Macaca mulatta MANSC1 MANSC domain containing 1 [A0A1D5R7E9]

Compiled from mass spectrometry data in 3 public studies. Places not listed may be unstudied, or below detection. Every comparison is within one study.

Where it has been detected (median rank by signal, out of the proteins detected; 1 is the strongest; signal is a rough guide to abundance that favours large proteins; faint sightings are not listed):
seminal plasma  #500 of 1600 (1 study)
pituitary gland  #1200 of 7200 (1 study)

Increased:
albumin-depleted amniotic fluid from pregnant rhesus macaques | gestation day 135 vs day 85 | 3.3× (n=7)